CD44 Link domain-containing protein in Cavia porcellus [H0VAV9]

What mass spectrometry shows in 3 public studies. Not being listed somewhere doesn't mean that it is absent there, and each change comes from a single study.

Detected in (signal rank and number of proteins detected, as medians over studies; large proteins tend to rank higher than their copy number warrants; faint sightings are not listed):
cochlea [#740 of 1300 (1 study)]
retina [#1700 of 6600 (1 study)]
sclera [#1900 of 6100 (1 study)]
choroid [#2800 of 6700 (1 study)]

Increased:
left ventricle free wall of guinea pig hearts; aortic constriction plus isoproterenol heart failure vs sham control: 1.7× (n=4)

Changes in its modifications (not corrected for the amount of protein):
S320 phosphorylation (XP_013001408.1): left ventricle free wall of guinea pig hearts; aortic constriction plus isoproterenol heart failure vs sham control: 2× higher (n=4)